# Proteins in large renal tubule extracellular vesicles from the urine of 5/6 nephrectomy rats (1 to 205 of 410)

The 5/6 nephrectomy rat is a model of chronic kidney disease: most of the kidney mass is removed, and the remnant undergoes progressive damage. Within weeks the proximal tubules shed their brush border and release large vesicles into the urine, which are absent from sham-operated animals. These large renal tubule extracellular vesicles were collected from 24-hour urine ten weeks after surgery by low-speed centrifugation and then lysed and digested for LC-MS/MS.

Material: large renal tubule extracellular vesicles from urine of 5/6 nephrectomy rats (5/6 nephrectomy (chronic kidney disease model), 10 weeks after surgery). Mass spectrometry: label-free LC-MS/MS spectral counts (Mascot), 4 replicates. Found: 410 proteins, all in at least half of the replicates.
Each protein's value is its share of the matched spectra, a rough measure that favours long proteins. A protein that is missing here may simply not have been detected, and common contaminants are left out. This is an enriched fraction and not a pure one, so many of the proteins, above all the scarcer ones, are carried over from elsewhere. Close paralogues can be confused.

1. Alb (Albumin) from Rattus norvegicus  13%, known location: secreted
2. ALB (Albumin) from Mesocricetus auratus  5.5%, known location: secreted
3. Umod (Uromodulin) from Rattus norvegicus  4%, known location: apical cell membrane and basolateral cell membrane
4. Tf (Serotransferrin) from Rattus norvegicus  3.8%, known location: secreted
5. Scgb2a2 (Secretoglobin family 2A member 2) from Rattus norvegicus  3.6%, known location: secreted
6. Serpina1 (Alpha-1-antiproteinase) from Rattus norvegicus  3.1%, known location: secreted
7. Alb (Albumin) from Mus musculus  2.4%, known location: secreted
8. Hpx (Hemopexin) from Rattus norvegicus  1.6%, known location: secreted
9. Igg-2a (Ig gamma-2A chain C region) from Rattus norvegicus  1.4%
10. Plg (Plasminogen) from Rattus norvegicus  1.4%, known location: secreted
11. P01836 (Ig kappa chain C region, A allele) from Rattus norvegicus  1.3%
12. Serpina3l (Serine protease inhibitor A3L) from Rattus norvegicus  1.2%, known location: secreted
13. Gc (Vitamin D-binding protein) from Rattus norvegicus  1.2%, known location: secreted
14. Lrp2 (Low-density lipoprotein receptor-related protein 2) from Rattus norvegicus  1.2%, known location: apical cell membrane and endosome lumen
15. A1i3 (Alpha-1-inhibitor 3) from Rattus norvegicus  1.1%, known location: secreted
16. C3 (Complement C3) from Rattus norvegicus  0.95%, known location: secreted and cell surface
17. Afm (Afamin) from Rattus norvegicus  0.83%, known location: secreted
18. Ahsg (Alpha-2-HS-glycoprotein) from Rattus norvegicus  0.81%, known location: secreted
19. Cp (Ceruloplasmin) from Rattus norvegicus  0.81%, known location: secreted
20. Anpep (Aminopeptidase N) from Rattus norvegicus  0.73%, known location: cell membrane
21. Serpina3k (Serine protease inhibitor A3K) from Rattus norvegicus  0.71%, known location: secreted
22. Mme (Neprilysin) from Rattus norvegicus  0.69%, known location: cell membrane
23. Map1 (T-kininogen 1) from Rattus norvegicus  0.68%, known location: secreted and extracellular space
24. Egf (Pro-epidermal growth factor) from Rattus norvegicus  0.67%, known location: membrane
25. Gclc (Glutamate--cysteine ligase catalytic subunit) from Rattus norvegicus  0.66%, seen in 3 of 4
26. A1m (Alpha-1-macroglobulin) from Rattus norvegicus  0.66%, known location: secreted
27. Slc3a1 (Amino acid transporter heavy chain SLC3A1) from Rattus norvegicus  0.62%, known location: cell membrane and apical cell membrane
28. Serpina3n (Serine protease inhibitor A3N) from Rattus norvegicus  0.58%, known location: secreted
29. Hp (Haptoglobin) from Rattus norvegicus  0.55%, known location: secreted
30. Dpp4 (Dipeptidyl peptidase 4) from Rattus norvegicus  0.5%, known location: secreted and cell membrane
31. Ggt1 (Glutathione hydrolase 1 proenzyme) from Rattus norvegicus  0.47%, known location: cell membrane
32. Mep1a (Meprin A subunit alpha) from Rattus norvegicus  0.47%, seen in 3 of 4, known location: membrane
33. Ces1c (Carboxylesterase 1C) from Rattus norvegicus  0.43%, known location: endoplasmic reticulum
34. ACTB (Actin, cytoplasmic 1) from Cricetulus griseus  0.42%, seen in 2 of 4, known location: cytoplasm and cytoskeleton
35. Fetub (Fetuin-B) from Rattus norvegicus  0.42%, known location: secreted
36. Mep1b (Meprin A subunit beta) from Rattus norvegicus  0.38%, seen in 3 of 4, known location: cell membrane and secreted
37. Gstm5 (Glutathione S-transferase Mu 5) from Rattus norvegicus  0.37%, seen in 3 of 4, known location: cytoplasm
38. Gsn (Gelsolin) from Rattus norvegicus  0.37%, known location: secreted and cytoplasm
39. Msn (Moesin) from Rattus norvegicus  0.37%, seen in 2 of 4, known location: cell membrane and cytoplasm
40. Igh-1a (Ig gamma-2B chain C region) from Rattus norvegicus  0.37%
41. P08932 (T-kininogen 2) from Rattus norvegicus  0.37%, known location: secreted and extracellular space
42. Ezr (Ezrin) from Rattus norvegicus  0.36%, seen in 3 of 4, known location: apical cell membrane and cell projection
43. Tubb4b (Tubulin beta-4B chain) from Mus musculus  0.36%, seen in 3 of 4, known location: cytoplasm and cytoskeleton
44. Ambp (Protein AMBP) from Rattus norvegicus  0.36%, known location: secreted and endoplasmic reticulum
45. Pdzk1 (Na(+)/H(+) exchange regulatory cofactor NHE-RF3) from Rattus norvegicus  0.35%, seen in 3 of 4, known location: membrane and cell membrane
46. Nherf1 (Na(+)/H(+) exchange regulatory cofactor NHE-RF1) from Rattus norvegicus  0.35%, seen in 3 of 4, known location: cytoplasm and apical cell membrane
47. P81827 (Urinary protein 1) from Rattus norvegicus  0.33%, known location: secreted
48. Ttr (Transthyretin) from Rattus norvegicus  0.32%, known location: secreted
49. Odf1 (Outer dense fiber protein 1) from Mus musculus  0.32%, seen in 3 of 4, known location: cell projection and cilium
50. P20767 (Ig lambda-2 chain C region) from Rattus norvegicus  0.31%
51. C9 (Complement component C9) from Rattus norvegicus  0.3%, known location: secreted and target cell membrane
52. P81828 (Urinary protein 2) from Rattus norvegicus  0.3%, known location: secreted
53. Enpep (Glutamyl aminopeptidase) from Rattus norvegicus  0.29%, known location: cell membrane
54. Tpi1 (Triosephosphate isomerase) from Rattus norvegicus  0.26%, seen in 3 of 4, known location: cytoplasm
55. Agt (Angiotensinogen) from Rattus norvegicus  0.26%, known location: secreted
56. Mug1 (Murinoglobulin-1) from Rattus norvegicus  0.25%, known location: secreted
57. Gpx4 (Phospholipid hydroperoxide glutathione peroxidase) from Rattus norvegicus  0.24%, seen in 3 of 4, known location: nucleus and nucleolus
58. Aqp1 (Aquaporin-1) from Rattus norvegicus  0.24%, seen in 3 of 4, known location: cell membrane
59. Oxct2a (Succinyl-CoA:3-ketoacid coenzyme A transferase 2A, mitochondrial) from Rattus norvegicus  0.24%, seen in 3 of 4, known location: mitochondrion
60. Fabp9 (Fatty acid-binding protein 9) from Rattus norvegicus  0.23%, seen in 3 of 4, known location: cytoplasm
61. Clic4 (Chloride intracellular channel protein 4) from Mus musculus  0.23%, seen in 3 of 4, known location: cytoplasm and cytoskeleton
62. Klk9 (Submandibular glandular kallikrein-9) from Rattus norvegicus  0.22%
63. Myo6 (Unconventional myosin-VI) from Mus musculus  0.22%, seen in 3 of 4, known location: Golgi and nucleus
64. Eno1 (Alpha-enolase) from Rattus norvegicus  0.22%, seen in 3 of 4, known location: cytoplasm and cell membrane
65. Hspa8 (Heat shock cognate 71 kDa protein) from Mus musculus  0.21%, seen in 3 of 4, known location: cytoplasm and melanosome
66. Sult1c2a (Sulfotransferase 1C2A) from Rattus norvegicus  0.21%, seen in 3 of 4, known location: cytoplasm and lysosome
67. Basp1 (Brain acid soluble protein 1) from Rattus norvegicus  0.21%, seen in 3 of 4, known location: cell membrane and cell projection
68. Cdh1 (Cadherin-1) from Rattus norvegicus  0.2%, known location: cell junction and adherens junction
69. Fn1 (Fibronectin) from Rattus norvegicus  0.2%, known location: secreted and extracellular space
70. Pvalb (Parvalbumin alpha) from Rattus norvegicus  0.2%
71. Inhca (Inhibitor of carbonic anhydrase) from Mus musculus  0.2%, known location: secreted
72. Slc6a18 (Sodium-dependent neutral amino acid transporter B(0)AT3) from Rattus norvegicus  0.19%, seen in 3 of 4, known location: apical cell membrane and cell membrane
73. Pigr (Polymeric immunoglobulin receptor) from Rattus norvegicus  0.18%, known location: cell membrane and secreted
74. C4 (Complement C4) from Rattus norvegicus  0.18%, known location: secreted and cell surface
75. Dnase1 (Deoxyribonuclease-1) from Rattus norvegicus  0.18%, known location: secreted and zymogen granule
76. Cndp2 (Cytosolic non-specific dipeptidase) from Rattus norvegicus  0.18%, seen in 3 of 4, known location: cytoplasm
77. Gapdhs (Glyceraldehyde-3-phosphate dehydrogenase, testis-specific) from Rattus norvegicus  0.17%, seen in 3 of 4, known location: cytoplasm
78. Ywhaz (14-3-3 protein zeta/delta) from Mus musculus  0.17%, seen in 3 of 4, known location: cytoplasm and melanosome
79. Psbpc2 (Prostatic steroid-binding protein C2) from Rattus norvegicus  0.17%, known location: secreted
80. Ngfg (Kallikrein-1) from Rattus norvegicus  0.16%
81. Tkfc (Triokinase/FMN cyclase) from Rattus norvegicus  0.16%, seen in 3 of 4
82. Serpinc1 (Antithrombin-III) from Mus musculus  0.16%, known location: secreted and extracellular space
83. Ctsb (Cathepsin B) from Rattus norvegicus  0.16%, known location: lysosome and melanosome
84. Amy1 (Alpha-amylase 1) from Mus musculus  0.16%, known location: secreted
85. Cth (Cystathionine gamma-lyase) from Rattus norvegicus  0.16%, seen in 3 of 4, known location: cytoplasm
86. Acy1a (Aminoacylase-1A) from Rattus norvegicus  0.16%, seen in 3 of 4, known location: cytoplasm
87. F2 (Prothrombin) from Rattus norvegicus  0.15%
88. Clic1 (Chloride intracellular channel protein 1) from Mus musculus  0.15%, seen in 3 of 4, known location: nucleus and cytoplasm
89. Gss (Glutathione synthetase) from Rattus norvegicus  0.15%, seen in 3 of 4
90. Gdi2 (Rab GDP dissociation inhibitor beta) from Mus musculus  0.15%, seen in 3 of 4, known location: cytoplasm and membrane
91. Vil1 (Villin-1) from Mus musculus  0.15%, seen in 3 of 4, known location: cytoplasm and cytoskeleton
92. Atp5f1a (ATP synthase F(1) complex subunit alpha, mitochondrial) from Rattus norvegicus  0.15%, seen in 3 of 4, known location: mitochondrion and cell membrane
93. Psap (Prosaposin) from Rattus norvegicus  0.14%, seen in 3 of 4, known location: lysosome and secreted
94. Akr7a3 (Aldo-keto reductase family 7 member A3) from Rattus norvegicus  0.14%, seen in 3 of 4, known location: cytoplasm
95. Andpro (Cystatin-related protein 1) from Rattus norvegicus  0.14%
96. Vdac2 (Non-selective voltage-gated ion channel VDAC2) from Mus musculus  0.14%, seen in 3 of 4, known location: mitochondrion and membrane
97. Cpq (Carboxypeptidase Q) from Rattus norvegicus  0.14%, known location: endoplasmic reticulum and Golgi
98. Rdx (Radixin) from Mus musculus  0.14%, seen in 3 of 4, known location: cell membrane and cytoplasm
99. Aadat (Kynurenine/alpha-aminoadipate aminotransferase, mitochondrial) from Rattus norvegicus  0.14%, seen in 3 of 4, known location: mitochondrion
100. Wfdc2 (WAP four-disulfide core domain protein 2) from Rattus norvegicus  0.13%, known location: secreted
101. P20759 (Ig gamma-1 chain C region) from Rattus norvegicus  0.13%
102. Crp2 (Cystatin-related protein 2) from Rattus norvegicus  0.13%
103. Sod1 (Superoxide dismutase [Cu-Zn]) from Rattus norvegicus  0.13%, known location: cytoplasm and nucleus
104. Atp5f1b (ATP synthase F(1) complex catalytic subunit beta, mitochondrial) from Rattus norvegicus  0.13%, seen in 3 of 4, known location: mitochondrion
105. Apoe (Apolipoprotein E) from Rattus norvegicus  0.13%, known location: secreted and extracellular space
106. Sbp (Prostatic spermine-binding protein) from Rattus norvegicus  0.13%
107. Azgp1 (Zinc-alpha-2-glycoprotein) from Rattus norvegicus  0.13%, known location: secreted
108. Gclm (Glutamate--cysteine ligase regulatory subunit) from Mus musculus  0.13%, seen in 3 of 4
109. Calm1 (Calmodulin-1) from Mus musculus  0.12%, seen in 3 of 4, known location: cytoplasm and cytoskeleton
110. Glul (Glutamine synthetase) from Rattus norvegicus  0.12%, seen in 3 of 4, known location: cytoplasm and cytosol
111. Aldob (Fructose-bisphosphate aldolase B) from Mus musculus  0.12%, seen in 3 of 4, known location: cytoplasm and cytosol
112. ALB (Albumin) from Meriones unguiculatus  0.12%, known location: secreted
113. P83121 (Urinary protein 3) from Rattus norvegicus  0.12%, known location: secreted
114. Mxra8 (Matrix remodeling-associated protein 8) from Rattus norvegicus  0.12%, seen in 3 of 4, known location: cell membrane and cell junction
115. Serpina3m (Serine protease inhibitor A3M) from Rattus norvegicus  0.12%, known location: secreted
116. B2m (Beta-2-microglobulin) from Rattus norvegicus  0.12%, known location: secreted
117. Cfd (Complement factor D) from Rattus norvegicus  0.12%, known location: secreted
118. Abcg2 (Broad substrate specificity ATP-binding cassette transporter ABCG2) from Rattus norvegicus  0.12%, seen in 3 of 4, known location: cell membrane and apical cell membrane
119. Gp2 (Pancreatic secretory granule membrane major glycoprotein GP2) from Rattus norvegicus  0.11%, seen in 3 of 4, known location: zymogen granule membrane and secreted
120. Ldhb (L-lactate dehydrogenase B chain) from Rattus norvegicus  0.11%, seen in 3 of 4, known location: cytoplasm and mitochondrion
121. Grn (Progranulin) from Rattus norvegicus  0.11%, known location: secreted and lysosome
122. Mdh1 (Malate dehydrogenase, cytoplasmic) from Mus musculus  0.11%, seen in 3 of 4, known location: cytoplasm and cytosol
123. Spp1 (Osteopontin) from Rattus norvegicus  0.11%, known location: secreted
124. Tff3 (Trefoil factor 3) from Rattus norvegicus  0.11%, known location: secreted and extracellular space
125. Ctsd (Cathepsin D) from Rattus norvegicus  0.11%, known location: lysosome and melanosome
126. Q5U2Q3 (Ester hydrolase C11orf54 homolog) from Rattus norvegicus  0.11%, seen in 3 of 4, known location: nucleus and cytoplasm
127. Pter (N-acetyltaurine hydrolase) from Rattus norvegicus  0.11%, seen in 3 of 4, known location: cytoplasm and cytosol
128. Slco1a1 (Solute carrier organic anion transporter family member 1A1) from Rattus norvegicus  0.11%, seen in 3 of 4, known location: basolateral cell membrane
129. Acy3 (N-acyl-aromatic-L-amino acid amidohydrolase (carboxylate-forming)) from Rattus norvegicus  0.11%, seen in 3 of 4, known location: apical cell membrane and cytoplasm
130. Scpep1 (Retinoid-inducible serine carboxypeptidase) from Rattus norvegicus  0.11%, known location: secreted
131. Atp6v1a (V-type proton ATPase catalytic subunit A) from Mus musculus  0.11%, seen in 3 of 4, known location: cytoplasm and cytosol
132. Rgn (Regucalcin) from Rattus norvegicus  0.11%, seen in 3 of 4, known location: cytoplasm
133. Clu (Clusterin) from Rattus norvegicus  0.11%, known location: secreted and nucleus
134. Pls1 (Plastin-1) from Mus musculus  0.1%, seen in 3 of 4, known location: cytoplasm and cell projection
135. Pebp1 (Phosphatidylethanolamine-binding protein 1) from Rattus norvegicus  0.1%, known location: cytoplasm and membrane
136. Pgls (6-phosphogluconolactonase) from Rattus norvegicus  0.1%, seen in 3 of 4, known location: cytoplasm
137. Pgam1 (Phosphoglycerate mutase 1) from Mus musculus  0.098%, seen in 3 of 4
138. Ehd1 (EH domain-containing protein 1) from Mus musculus  0.097%, seen in 3 of 4, known location: recycling endosome membrane and early endosome membrane
139. Slc15a2 (Solute carrier family 15 member 2) from Rattus norvegicus  0.096%, seen in 3 of 4, known location: apical cell membrane and cytoplasmic vesicle
140. Cst3 (Cystatin-C) from Rattus norvegicus  0.094%, known location: secreted
141. IDH1 (Isocitrate dehydrogenase [NADP] cytoplasmic) from Microtus ochrogaster  0.094%, seen in 3 of 4, known location: cytoplasm and cytosol
142. Cubn (Cubilin) from Rattus norvegicus  0.094%, seen in 3 of 4, known location: cell membrane and endosome membrane
143. Slc5a10 (Sodium/mannose cotransporter SLC5A10) from Mus musculus  0.093%, seen in 3 of 4, known location: apical cell membrane
144. Serpina6 (Corticosteroid-binding globulin) from Rattus norvegicus  0.092%, known location: secreted
145. Hrg (Histidine-rich glycoprotein) from Rattus norvegicus  0.091%, known location: secreted
146. Ptgds (Prostaglandin-H2 D-isomerase) from Rattus norvegicus  0.091%, known location: rough endoplasmic reticulum and nucleus
147. Cryz (Quinone oxidoreductase) from Rattus norvegicus  0.091%, seen in 3 of 4, known location: cytoplasm
148. Apcs (Serum amyloid P-component) from Rattus norvegicus  0.09%, known location: secreted
149. Crym (Ketimine reductase mu-crystallin) from Rattus norvegicus  0.09%, seen in 3 of 4, known location: cytoplasm
150. Gapdh (Glyceraldehyde-3-phosphate dehydrogenase) from Mus musculus  0.09%, seen in 2 of 4, known location: cytoplasm and cytosol
151. Akr1a1 (Aldo-keto reductase family 1 member A1) from Rattus norvegicus  0.089%, seen in 3 of 4, known location: cytoplasm and cytosol
152. Gpd2 (Glycerol-3-phosphate dehydrogenase, mitochondrial) from Rattus norvegicus  0.084%, seen in 3 of 4, known location: mitochondrion
153. Prdx5 (Peroxiredoxin-5, mitochondrial) from Rattus norvegicus  0.084%, known location: mitochondrion and cytoplasm
154. Dpp7 (Dipeptidyl peptidase 2) from Rattus norvegicus  0.084%, known location: lysosome and cytoplasmic vesicle
155. Crp (C-reactive protein) from Rattus norvegicus  0.082%, known location: secreted
156. Cfb (Complement factor B) from Mus musculus  0.077%, known location: secreted and cell surface
157. Slc5a2 (Sodium/glucose cotransporter 2) from Rattus norvegicus  0.077%, seen in 3 of 4, known location: apical cell membrane
158. Gnb2 (Guanine nucleotide-binding protein G(I)/G(S)/G(T) subunit beta-2) from Mus musculus  0.077%, seen in 3 of 4, known location: cytoplasm and perinuclear region
159. Tf (Serotransferrin) from Mus musculus  0.076%, known location: secreted
160. Xpnpep2 (Xaa-Pro aminopeptidase 2) from Rattus norvegicus  0.076%, seen in 3 of 4, known location: cell membrane
161. Ywhae (14-3-3 protein epsilon) from Mus musculus  0.076%, seen in 3 of 4, known location: nucleus and cytoplasm
162. Asrgl1 (Isoaspartyl peptidase/L-asparaginase) from Rattus norvegicus  0.076%, seen in 3 of 4, known location: cytoplasm
163. Ddt (D-dopachrome decarboxylase) from Rattus norvegicus  0.076%, seen in 3 of 4, known location: cytoplasm
164. Prdx6 (Peroxiredoxin-6) from Rattus norvegicus  0.076%, seen in 3 of 4, known location: cytoplasm and lysosome
165. Rhoa (Transforming protein RhoA) from Mus musculus  0.076%, seen in 3 of 4, known location: cell membrane and cytoplasm
166. Vtn (Vitronectin) from Mus musculus  0.076%, known location: secreted and extracellular space
167. Fam151a (Protein FAM151A) from Rattus norvegicus  0.076%, seen in 3 of 4, known location: membrane
168. Atp6v1b2 (V-type proton ATPase subunit B, brain isoform) from Mus musculus  0.075%, seen in 3 of 4, known location: apical cell membrane and melanosome
169. EEF1A1 (Elongation factor 1-alpha 1) from Cricetulus griseus  0.071%, seen in 3 of 4, known location: cytoplasm and nucleus
170. Slc23a1 (Solute carrier family 23 member 1) from Rattus norvegicus  0.071%, seen in 3 of 4, known location: cell membrane
171. Anxa4 (Annexin A4) from Rattus norvegicus  0.071%, seen in 3 of 4, known location: zymogen granule membrane
172. Akap3 (A-kinase anchor protein 3) from Mus musculus  0.071%, seen in 3 of 4, known location: cytoplasmic vesicle and secretory vesicle
173. Hadha (Trifunctional enzyme subunit alpha, mitochondrial) from Rattus norvegicus  0.07%, seen in 3 of 4, known location: mitochondrion
174. Ctsa (Lysosomal protective protein) from Mus musculus  0.07%, known location: lysosome
175. Atp1a1 (Sodium/potassium-transporting ATPase subunit alpha-1) from Mus musculus  0.07%, seen in 3 of 4, known location: cell membrane and basolateral cell membrane
176. Actc1 (Actin, alpha cardiac muscle 1) from Mus musculus  0.069%, seen in 3 of 4, known location: cytoplasm and cytoskeleton
177. Ppia (Peptidyl-prolyl cis-trans isomerase A) from Rattus norvegicus  0.069%, seen in 3 of 4, known location: cytoplasm and secreted
178. Park7 (Parkinson disease protein 7 homolog) from Rattus norvegicus  0.069%, seen in 3 of 4, known location: cell membrane and cytoplasm
179. Igfbp7 (Insulin-like growth factor-binding protein 7) from Mus musculus  0.069%, seen in 3 of 4, known location: secreted
180. Sccpdh (Saccharopine dehydrogenase-like oxidoreductase) from Rattus norvegicus  0.066%, seen in 3 of 4
181. Sult1c2 (Sulfotransferase 1C2) from Rattus norvegicus  0.064%, seen in 3 of 4, known location: cytoplasm and lysosome
182. Svs2 (Seminal vesicle secretory protein 2) from Rattus norvegicus  0.064%
183. Pck1 (Phosphoenolpyruvate carboxykinase, cytosolic [GTP]) from Rattus norvegicus  0.063%, seen in 3 of 4, known location: cytoplasm and cytosol
184. Slco1a3 (Solute carrier organic anion transporter family member 1A3) from Rattus norvegicus  0.063%, seen in 3 of 4, known location: cell membrane
185. Slc7a13 (Solute carrier family 7 member 13) from Rattus norvegicus  0.063%, seen in 3 of 4, known location: apical cell membrane
186. Apoa1 (Apolipoprotein A-I) from Rattus norvegicus  0.063%, known location: secreted
187. Rida (2-iminobutanoate/2-iminopropanoate deaminase) from Rattus norvegicus  0.063%, seen in 3 of 4, known location: cytoplasm and nucleus
188. Umod (Uromodulin) from Mus musculus  0.059%, seen in 3 of 4, known location: secreted and apical cell membrane
189. Fbp1 (Fructose-1,6-bisphosphatase 1) from Rattus norvegicus  0.059%, seen in 3 of 4
190. Msmb (Beta-microseminoprotein) from Rattus norvegicus  0.058%, known location: secreted
191. Fah (Fumarylacetoacetase) from Rattus norvegicus  0.058%, seen in 3 of 4
192. Plau (Urokinase-type plasminogen activator) from Rattus norvegicus  0.057%, seen in 3 of 4, known location: secreted
193. Cfi (Complement factor I) from Rattus norvegicus  0.057%, known location: secreted and extracellular space
194. Uba52 (Ubiquitin-ribosomal protein eL40 fusion protein) from Mus musculus  0.057%, seen in 3 of 4, known location: cytoplasm and nucleus
195. Slc5a8 (Sodium-coupled monocarboxylate transporter 1) from Mus musculus  0.056%, seen in 3 of 4, known location: apical cell membrane
196. Spata18 (Mitochondria-eating protein) from Rattus norvegicus  0.056%, seen in 3 of 4, known location: cytoplasm and cytosol
197. Actn4 (Alpha-actinin-4) from Mus musculus  0.055%, seen in 2 of 4, known location: nucleus and cytoplasm
198. Aco1 (Cytoplasmic aconitate hydratase) from Mus musculus  0.053%, seen in 3 of 4
199. Enpp3 (Ectonucleotide pyrophosphatase/phosphodiesterase family member 3) from Rattus norvegicus  0.052%, seen in 3 of 4, known location: cell membrane and apical cell membrane
200. Efemp1 (EGF-containing fibulin-like extracellular matrix protein 1) from Rattus norvegicus  0.052%, seen in 3 of 4, known location: secreted and extracellular space
201. Slc22a5 (Organic cation/carnitine transporter 2) from Rattus norvegicus  0.051%, seen in 3 of 4, known location: cell membrane and apical cell membrane
202. Cox5a (Cytochrome c oxidase subunit 5A, mitochondrial) from Mus musculus  0.051%, seen in 3 of 4, known location: mitochondrion
203. Defb50 (Beta-defensin 50) from Rattus norvegicus  0.051%, known location: secreted
204. Atp5pb (ATP synthase peripheral stalk subunit b, mitochondrial) from Rattus norvegicus  0.051%, known location: mitochondrion
205. Slc5a9 (Sodium/glucose cotransporter 4) from Mus musculus  0.051%, seen in 3 of 4, known location: cell membrane

Proximal tubule brush-border proteins are prominent, including megalin (Lrp2), aminopeptidase N, neprilysin, dipeptidyl peptidase 4, gamma-glutamyl transferase, both meprin A subunits, SLC3A1, and the ezrin, moesin, NHERF1 and PDZK1 scaffold, which fits a brush-border origin for the vesicles. Albumin, transferrin, hemopexin, serpins, immunoglobulins and other plasma proteins rank highest. They most likely come from the proteinuric urine in which the vesicles were pelleted, so this low-speed pellet is a crude fraction rather than pure vesicle membrane, and uromodulin also co-sediments. Values are shares of total spectral counts, not absolute amounts.